Title: Casein kinase 2, alpha 1 polypeptide (csnk2a1), Xenopus tropicalis [A0A6I8PUC9]

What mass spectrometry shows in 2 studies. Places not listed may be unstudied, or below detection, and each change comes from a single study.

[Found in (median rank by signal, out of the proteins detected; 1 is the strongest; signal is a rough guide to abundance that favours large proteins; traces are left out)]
toe tip with claw; no. 810 of 2100 (1 study)
toe tip; no. 990 of 2300 (1 study)
embryo; no. 1100 of 1900 (1 study)
back skin; no. 1200 of 2100 (1 study)

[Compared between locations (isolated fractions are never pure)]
Xenopus tropicalis; clawed inner toe tips vs back skin: 2.6-fold higher (n=3)